Chlorocebus sabaeus HNF1B, HNF1 homeobox B

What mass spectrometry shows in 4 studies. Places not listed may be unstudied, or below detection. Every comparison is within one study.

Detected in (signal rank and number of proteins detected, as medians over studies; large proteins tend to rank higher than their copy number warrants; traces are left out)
• Vero E6 cells	no. 1300 of 5100 (2 studies, 720 to 1900)
• COS-7 cells	no. 1800 of 7900 (1 study)
• Vero E6 cells (Chlorocebus sabaeus with Severe acute respiratory syndrome coronavirus 2)	no. 2300 of 4400 (3 studies, 1600 to 3300)

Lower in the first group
• SARS-CoV-2 infection (24 h) vs mock [Vero E6 African green monkey kidney cells]: 1.7x (n=3)